# Rat C6 glioma cells compared with a rat astrocyte cell line

Rat C6 glioma cells and a rat astrocyte cell line were each grown on their own in the same serum-containing RPMI-1640 medium. Whole-cell proteomes were then compared by label-free LC-MS/MS. C6 is a carcinogen-induced rat glioma line used to model glioblastoma, and the astrocyte line stands in for the normal glial cells that surround such tumours.

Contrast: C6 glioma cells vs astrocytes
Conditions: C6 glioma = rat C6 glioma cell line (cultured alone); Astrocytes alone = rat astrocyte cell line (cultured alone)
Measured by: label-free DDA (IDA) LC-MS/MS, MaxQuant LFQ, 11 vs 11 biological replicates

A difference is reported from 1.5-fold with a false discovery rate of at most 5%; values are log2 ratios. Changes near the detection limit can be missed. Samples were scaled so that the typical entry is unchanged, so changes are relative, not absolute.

Of 841 proteins compared, 123 were higher and 140 lower in “C6 glioma” than in “Astrocytes alone”.

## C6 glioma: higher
Mthfd1l – Methylenetetrahydrofolate dehydrogenase (NADP+-dependent) 1-like: +4.0
Aldoc – Fructose-bisphosphate aldolase C: +3.8
Ckb – Creatine kinase B-type: +2.5
Pfkp – ATP-dependent 6-phosphofructokinase, platelet type: +2.5
Shmt2 – Serine hydroxymethyltransferase: +2.4
Ero1a – ERO1-like protein alpha: +2.1
Eno2 – Gamma-enolase: +1.9
Txnrd1 – Thioredoxin reductase 1, cytoplasmic: +1.9
Mif – Macrophage migration inhibitory factor: +1.9
Acadl – Long-chain specific acyl-CoA dehydrogenase, mitochondrial: +1.8
Aco2 – Aconitate hydratase, mitochondrial: +1.7
Hk1 – Hexokinase-1: +1.7
Gsn – Gelsolin: +1.7
Oat – Ornithine aminotransferase, mitochondrial: +1.6
Anp32a – Acidic leucine-rich nuclear phosphoprotein 32 family member A: +1.5
Me2 – Malic enzyme: +1.5
Tkt – Transketolase: +1.5
Got2 – Aspartate aminotransferase, mitochondrial: +1.5
Tpi1 – Triosephosphate isomerase: +1.4
Pgk1 – Phosphoglycerate kinase 1: +1.3
Cd44 – CD44 antigen: +1.3
H2ac18 – Histone H2A type 2-A: +1.3
Cnp – 2',3'-cyclic-nucleotide 3'-phosphodiesterase: +1.3
Hadh – Hydroxyacyl-coenzyme A dehydrogenase, mitochondrial: +1.3
Banf1 – Barrier-to-autointegration factor: +1.2
Stip1 – Stress-induced-phosphoprotein 1: +1.2
Anp32e – Acidic leucine-rich nuclear phosphoprotein 32 family member E: +1.2
Gapdh – Glyceraldehyde-3-phosphate dehydrogenase: +1.2
Hspe1 – 10 kDa heat shock protein, mitochondrial: +1.1
Aldoa – Fructose-bisphosphate aldolase A: +1.1
Tmpo – Lamina-associated polypeptide 2, isoform beta: +1.1
Pgm1 – Phosphoglucomutase-1: +1.1
Glud1 – Glutamate dehydrogenase 1, mitochondrial: +1.1
Uchl1 – Ubiquitin carboxyl-terminal hydrolase isozyme L1: +1.1
Rab21 – Ras-related protein Rab-21: +1.1
Cat – Catalase: +1.1
Gpi – Glucose-6-phosphate isomerase: +1.1
Eno1 – Alpha-enolase: +1.1
Sdhb – Succinate dehydrogenase [ubiquinone] iron-sulfur subunit, mitochondrial: +1.1
Pfkl – ATP-dependent 6-phosphofructokinase, liver type: +1.1
Hnrnpa1 – Heterogeneous nuclear ribonucleoprotein A1: +1.0
Pgam1 – Phosphoglycerate mutase 1: +1.0
Cycs – Cytochrome c, somatic: +1.0
Ncl – Nucleolin: +1.0
Hnrnpd – Heterogeneous nuclear ribonucleoprotein D0: +1.0
Tubb2b – Tubulin beta-2B chain: +1.0
Vdac1 – Non-selective voltage-gated ion channel VDAC1: +1.0
Cbr1 – Carbonyl reductase [NADPH] 1: +0.9
Hspa9 – Stress-70 protein, mitochondrial: +0.9
Tmx1 – Thioredoxin domain containing 1: +0.9
Slc25a3 – Solute carrier family 25 member 3: +0.9
Nars – Asparaginyl-tRNA synthetase: +0.9
Nap1l1 – Nucleosome assembly protein 1-like 1: +0.9
Taldo1 – Transaldolase: +0.9
Dpy30 – Protein dpy-30 homolog: +0.9
Nqo1 – NAD(P)H dehydrogenase [quinone] 1: +0.9
Ddx39b – Spliceosome RNA helicase Ddx39b: +0.8
Hsp90b1 – Endoplasmin: +0.8
Efhd2 – EF-hand domain-containing protein D2: +0.8
Hnrnpl – Heterogeneous nuclear ribonucleoprotein L: +0.8
Gstp1 – Glutathione S-transferase P: +0.8
Ywhaz – 14-3-3 protein zeta/delta: +0.8
Slc25a5 – ADP/ATP translocase 2: +0.8
Lonp1 – Lon protease homolog, mitochondrial: +0.8
G6pdx – Glucose-6-phosphate 1-dehydrogenase: +0.8
Uba1 – Ubiquitin-like modifier-activating enzyme 1: +0.8
Vdac2 – Non-selective voltage-gated ion channel VDAC2: +0.8
Lap3 – Cytosol aminopeptidase: +0.7
Hspd1 – 60 kDa heat shock protein, mitochondrial: +0.7
Ganab – Alpha glucosidase 2 alpha neutral subunit (Predicted): +0.7
Npm1 – Nucleophosmin: +0.7
Hadhb – Trifunctional enzyme subunit beta, mitochondrial: +0.7
Ddx5 – DEAD (Asp-Glu-Ala-Asp) box polypeptide 5: +0.7
Dbi – Acyl-CoA-binding protein: +0.7
Phb1 – Prohibitin 1: +0.7
H4c2 – Histone H4: +0.7
Ldha – L-lactate dehydrogenase A chain: +0.7
Phb2 – Prohibitin-2: +0.7
Hist1h1c – Histone cluster 1 H1 family member c: +0.7
Sdha – Succinate dehydrogenase [ubiquinone] flavoprotein subunit, mitochondrial: +0.7
Iqgap1 – IQ motif containing GTPase activating protein 1 (Predicted), isoform CRA_b: +0.7
Rbbp4 – RB-binding protein 4, chromatin-remodeling factor: +0.7
Cmpk1 – UMP-CMP kinase: +0.6
Pkm – Pyruvate kinase PKM: +0.6
Iars – Isoleucine-tRNA synthetase (Predicted): +0.6
Prdx5 – Peroxiredoxin-5, mitochondrial: +0.6
Cs – Citrate synthase, mitochondrial: +0.6
Idh2 – Isocitrate dehydrogenase [NADP], mitochondrial: +0.6
Uqcrc2 – Cytochrome b-c1 complex subunit 2, mitochondrial: +0.6
Dhx9 – DEAH (Asp-Glu-Ala-His) box polypeptide 9 (Predicted): +0.6
Snrpd1 – Small nuclear ribonucleoprotein Sm D1: +0.6
Pdhb – Pyruvate dehydrogenase E1 component subunit beta, mitochondrial: +0.6
Wdr1 – WD repeat-containing protein 1: +0.6
Dars1 – Aspartate--tRNA ligase, cytoplasmic: +0.6
U2af2 – U2 snRNP auxiliary factor large subunit: +0.6
Mdh2 – Malate dehydrogenase, mitochondrial: +0.6
Hmgb1 – High mobility group protein B1: +0.6
Prdx3 – Thioredoxin-dependent peroxide reductase, mitochondrial: +0.6

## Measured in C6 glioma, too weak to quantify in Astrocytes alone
Akr1b8 – Aldo-keto reductase family 1, member B8: 11/11 replicates
S100b – Protein S100-B: 11/11 replicates
Nes – Nestin: 11/11 replicates
Uba1y – Ubiquitin-activating enzyme, Chr Y: 11/11 replicates
Nampt – Nicotinamide phosphoribosyltransferase: 11/11 replicates
Gatm – Glycine amidinotransferase, mitochondrial: 10/11 replicates
Enpp1 – Ectonucleotide pyrophosphatase/phosphodiesterase family member 1: 11/11 replicates
Slc4a7 – Sodium bicarbonate cotransporter 3: 10/11 replicates
Ca9 – Carbonic anhydrase 9: 11/11 replicates
Cspg4 – Chondroitin sulfate proteoglycan 4: 11/11 replicates
Fam162a – Protein FAM162A: 9/11 replicates
Htra1 – Serine protease HTRA1: 9/11 replicates
Gpd2 – Glycerol-3-phosphate dehydrogenase, mitochondrial: 10/11 replicates
Serpine2 – Glia-derived nexin: 10/11 replicates
Gpd1 – Glycerol-3-phosphate dehydrogenase [NAD(+)], cytoplasmic: 10/11 replicates
Lta4h – Leukotriene A-4 hydrolase: 10/11 replicates
Lgals3 – Galectin-3: 10/11 replicates
Acot7 – Cytosolic acyl coenzyme A thioester hydrolase: 10/11 replicates
Slc25a24 – Mitochondrial adenyl nucleotide antiporter SLC25A24: 9/11 replicates
Prph – Peripherin: 9/11 replicates
Naga – Alpha-N-acetylgalactosaminidase: 10/11 replicates
Acy1a – Aminoacylase-1A: 9/11 replicates
Tpp1 – Tripeptidyl-peptidase 1: 9/11 replicates
Hexb – Beta-hexosaminidase subunit beta: 9/11 replicates
Hmgb2 – High mobility group protein B2: 10/11 replicates

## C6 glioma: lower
Gda – Guanine deaminase: -6.0
Flna – Filamin A: -4.8
Pls3 – Plastin-3: -4.8
Myof – Myoferlin: -4.0
Plod2 – Procollagen-lysine,2-oxoglutarate 5-dioxygenase 2: -4.0
Cald1 – Non-muscle caldesmon: -3.9
Vat1 – Synaptic vesicle membrane protein VAT-1 homolog: -3.8
Flnb – Filamin B: -3.1
Ugdh – UDP-glucose 6-dehydrogenase: -2.8
Myo1c – Unconventional myosin-Ic: -2.8
Sqor – Sqrdl protein: -2.6
Myh10 – Myosin-10: -2.6
Actn1 – Alpha-actinin-1: -2.5
Prdx6 – Peroxiredoxin-6: -2.4
Tpm1 – Tropomyosin alpha-1 chain: -2.3
Aprt – Adenine phosphoribosyltransferase: -2.1
Nt5e – 5'-nucleotidase: -2.1
Lamp1 – Lysosome-associated membrane glycoprotein 1: -2.0
Tmsb4x – Thymosin beta-4: -2.0
Cnn2 – Calponin: -1.8
Ncam1 – Neural cell adhesion molecule 1: -1.8
Tpm4 – Tropomyosin alpha-4 chain: -1.7
Itgb1 – Integrin beta-1: -1.7
Cnn3 – Calponin-3: -1.6
Tln1 – RCG55135, isoform CRA_b: -1.6
Mvp – Major vault protein: -1.6
Sptan1 – Spectrin alpha chain, non-erythrocytic 1: -1.6
Anxa1 – Annexin A1: -1.6
Tpm3 – Tropomyosin alpha-3 chain: -1.5
Clic4 – Chloride intracellular channel protein 4: -1.5
Sptbn1 – Spectrin beta chain: -1.5
Ahnak – AHNAK nucleoprotein: -1.5
Dync1h1 – Cytoplasmic dynein 1 heavy chain 1: -1.5
Rnh1 – Ribonuclease inhibitor: -1.4
Pdlim1 – PDZ and LIM domain protein 1: -1.4
Serpinb6a – Serine (Or cysteine) peptidase inhibitor, clade B, member 6a: -1.4
Dpysl3 – Dihydropyrimidinase-related protein 3: -1.4
Carhsp1 – Calcium-regulated heat stable protein 1: -1.3
Ap2a2 – AP-2 complex subunit alpha-2: -1.3
Capn2 – Calpain-2 catalytic subunit: -1.3
Sod2 – Superoxide dismutase [Mn], mitochondrial: -1.2
Pea15 – Astrocytic phosphoprotein PEA-15: -1.2
Myh9 – Myosin heavy chain 9-like 1: -1.2
Dynlt1 – Dynein light chain Tctex-type 1: -1.1
Ap2b1 – AP-2 complex subunit beta: -1.1
Rcn1 – Reticulocalbin 1: -1.1
Csrp1 – Cysteine and glycine-rich protein 1: -1.0
Cp – Ceruloplasmin: -1.0
Hdlbp – Vigilin: -1.0
Ehd2 – EH domain-containing protein 2: -1.0
Copg1 – Coatomer subunit gamma-1: -1.0
Nme2 – Nucleoside diphosphate kinase B: -1.0
Actg1 – Actin, cytoplasmic 2: -1.0
Anxa6 – Annexin A6: -0.9
Cd81 – CD81 antigen: -0.9
Ywhab – 14-3-3 protein beta/alpha: -0.9
Pgd – 6-phosphogluconate dehydrogenase, decarboxylating: -0.9
Ppib – Peptidyl-prolyl cis-trans isomerase B: -0.9
Fn1 – Fibronectin: -0.8
Anxa2 – Annexin A2: -0.8
Uap1l1 – UDP-N-acetylglucosamine pyrophosphorylase 1-like 1: -0.8
Myl6 – Myosin light polypeptide 6: -0.8
Vcl – Vinculin: -0.8
S100a6 – Protein S100-A6: -0.8
Itga3 – Integrin alpha 3 variant A: -0.8
Txndc5 – Thioredoxin domain-containing protein 5: -0.8
Rrbp1 – Ribosome-binding protein 1: -0.8
Rpn2 – Dolichyl-diphosphooligosaccharide--protein glycosyltransferase subunit 2: -0.8
Tagln2 – Transgelin-2: -0.8
Prkar2a – cAMP-dependent protein kinase type II-alpha regulatory subunit: -0.8
Dpysl2 – Dihydropyrimidinase-related protein 2: -0.8
Rlc-a – Myosin regulatory light chain RLC-A: -0.8
P4ha1 – Prolyl 4-hydroxylase subunit alpha-1: -0.8
Kpnb1 – Importin subunit beta-1: -0.7
Cd9 – CD9 antigen: -0.7
Ppp2r1a – Protein phosphatase 2 (Formerly 2A), regulatory subunit A (PR 65), alpha isoform, isoform CRA_a: -0.7
Vps35 – Vacuolar protein sorting-associated protein 35: -0.7
Lamp2 – Lysosome-associated membrane glycoprotein 2: -0.7
Cd63 – CD63 antigen: -0.7
Sec61b – Protein transport protein Sec61 subunit beta: -0.7
Decr1 – 2,4-dienoyl-CoA reductase [(3E)-enoyl-CoA-producing], mitochondrial: -0.7
Gmfb – Glia maturation factor beta: -0.7
Calr – Calreticulin: -0.6
Cstb – Cystatin-B: -0.6
Cyb5a – Cytochrome b5: -0.6
Cttn – Src substrate cortactin: -0.6
Mapk1 – Mitogen-activated protein kinase 1: -0.6
Actn4 – Alpha-actinin-4: -0.6
Dad1 – Dolichyl-diphosphooligosaccharide--protein glycosyltransferase subunit DAD1: -0.6
Aldh2 – Aldehyde dehydrogenase, mitochondrial: -0.6
Arf4 – ADP-ribosylation factor 4: -0.6
Tpd52l2 – Tumor protein D54: -0.6
Rpl23a – Large ribosomal subunit protein uL23: -0.6
Rpl19 – Large ribosomal subunit protein eL19: -0.6
Clic1 – Chloride intracellular channel protein 1: -0.6
Capg – Macrophage-capping protein: -0.6
Itga1 – Integrin alpha-1: -0.6

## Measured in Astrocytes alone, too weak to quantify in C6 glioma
Serpinh1 – Serine (Or cysteine) proteinase inhibitor, clade H, member 1, isoform CRA_b: 11/11 replicates
Tagln – Transgelin: 11/11 replicates
Cryab – Alpha-crystallin B chain: 11/11 replicates
Col1a1 – Collagen alpha-1(I) chain: 11/11 replicates
Ddah1 – N(G),N(G)-dimethylarginine dimethylaminohydrolase 1: 11/11 replicates
Comt – Catechol O-methyltransferase: 11/11 replicates
Tmsb10 – Thymosin beta-10: 9/11 replicates
Tpm2 – Tropomyosin beta chain: 11/11 replicates
Gstm2 – Glutathione S-transferase Mu 2: 11/11 replicates
Col1a2 – Collagen alpha-2(I) chain: 11/11 replicates
Fkbp9 – Peptidyl-prolyl cis-trans isomerase FKBP9: 11/11 replicates
ifitm3 – Interferon-induced transmembrane protein 3: 11/11 replicates
Thy1 – Thy-1 membrane glycoprotein: 11/11 replicates
Lmo7 – LIM domain 7: 11/11 replicates
Myl9 – Myosin regulatory light polypeptide 9: 10/11 replicates
Hsd11b1 – 11-beta-hydroxysteroid dehydrogenase 1: 11/11 replicates
Gsta3 – Glutathione S-transferase alpha-3: 11/11 replicates
Entpd2 – Ectonucleoside triphosphate diphosphohydrolase 2: 11/11 replicates
Flnc – Filamin-C: 11/11 replicates
Myh14 – Myosin heavy chain 14: 9/11 replicates
Plpp1 – Phospholipid phosphatase 1: 10/11 replicates
Bst1 – ADP-ribosyl cyclase/cyclic ADP-ribose hydrolase 2: 11/11 replicates
Dync1li2 – Cytoplasmic dynein 1 light intermediate chain 2: 11/11 replicates
Vnn1 – Vanin 1: 10/11 replicates
Thbs1 – Thrombospondin 1: 11/11 replicates
Serpinb9: 9/11 replicates
Palld – Palladin: 11/11 replicates
Cyp1b1 – Cytochrome P450 1B1: 11/11 replicates
Akap2 – A-kinase anchor protein 2: 11/11 replicates
Myo1d – Unconventional myosin-Id: 11/11 replicates
Stom – RCG45489, isoform CRA_a: 11/11 replicates
Plod1 – Procollagen-lysine,2-oxoglutarate 5-dioxygenase 1: 9/11 replicates
Dpp3 – Dipeptidyl peptidase 3: 10/11 replicates
Atp6v1b2 – V-type proton ATPase subunit B, brain isoform: 10/11 replicates
Btf3 – Transcription factor BTF3: 10/11 replicates
Sord – Sorbitol dehydrogenase: 9/11 replicates
Iah1 – Isoamyl acetate-hydrolyzing esterase 1 homolog: 9/11 replicates
Lmcd1 – LIM and cysteine-rich domains 1: 10/11 replicates
Tom1 – Target of myb1 homolog (Chicken): 11/11 replicates
Nit1 – Deaminated glutathione amidase: 9/11 replicates
Gorasp2 – Golgi reassembly-stacking protein 2: 9/11 replicates
Basp1 – Brain acid soluble protein 1: 10/11 replicates
Inpp1 – Inositol polyphosphate-1-phosphatase: 9/11 replicates

Proteins higher in C6 cells include neural and glial markers such as brain-type creatine kinase, aldolase C, gamma-enolase, S100B, nestin, the NG2 proteoglycan Cspg4 and Cnp, along with several glycolytic enzymes and the hypoxia-associated carbonic anhydrase 9. The astrocyte line is instead richer in actin-binding contractile proteins (filamins, caldesmon, tropomyosins, calponins, transgelin) and type I collagen, pointing to a more mesenchymal character in culture. These are two independently derived cell lines, so the differences reflect line identity as well as malignancy.